## Bacillus subtilis Probable flavodoxin 2 (ykuP) [O34589]

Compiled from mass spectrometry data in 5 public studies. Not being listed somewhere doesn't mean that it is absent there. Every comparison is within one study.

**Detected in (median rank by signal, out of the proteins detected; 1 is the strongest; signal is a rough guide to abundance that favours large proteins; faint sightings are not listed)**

  pellicle biofilm: #950 of 2500 (1 study)
  cultured cells: #1000 of 1700 (3 studies, 980 to 1000)

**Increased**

  subtilin-induced IsaA production (2 h) vs non-induced — cytosolic fraction of Bacillus subtilis 168 carrying pRAG3::isaA grown in LB medium — quantified only in IsaA induced (n=3)
  20 h vs 8 h of biofilm growth — pellicle biofilm of Bacillus subtilis NCIB 3610 — 7.9-fold (n=3)
  32 h vs 8 h of biofilm growth — pellicle biofilm of Bacillus subtilis NCIB 3610 — 5.3-fold (n=3)

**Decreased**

  3% ethanol (60 min) vs untreated, in stressosome deletion strain — Bacillus subtilis PY79 cells with clean deletion of rsbRA-rsbS and all other stressosome components — 1.7-fold (n=3)
  3% ethanol (60 min) vs untreated, in rsbRA/rsbS stop-codon strain — Bacillus subtilis PY79 cells with stop codons in rsbRA and rsbS and deletion of other stressosome components — 1.6-fold (n=3)
  15 min at 54 °C vs before heat shock, wild type — Bacillus subtilis cultures grown in LB medium at 37 °C — 3.4-fold (n=3)
  15 min at 54 °C vs before heat shock, ymcA deletion — Bacillus subtilis cultures grown in LB medium at 37 °C — 3-fold (n=3)
  60 min at 54 °C vs before heat shock, ymcA deletion — Bacillus subtilis cultures grown in LB medium at 37 °C — 3.7-fold (n=3)